== Bezafibrate ==

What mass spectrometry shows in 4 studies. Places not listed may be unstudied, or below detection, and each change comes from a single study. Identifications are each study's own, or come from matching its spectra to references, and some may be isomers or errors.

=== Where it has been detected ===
• river water (microbial community) [2 studies]
• coastal seawater (microbial community) [1 study]
• seawater (microbial community) [1 study]

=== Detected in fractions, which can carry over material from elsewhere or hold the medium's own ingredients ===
• seawater, PPL-extractable dissolved organic matter (microbial community) [1 study]
• river water, PPL-extractable dissolved organic matter (microbial community) [1 study]
• surf zone water, PPL-extractable dissolved organic matter (microbial community) [1 study]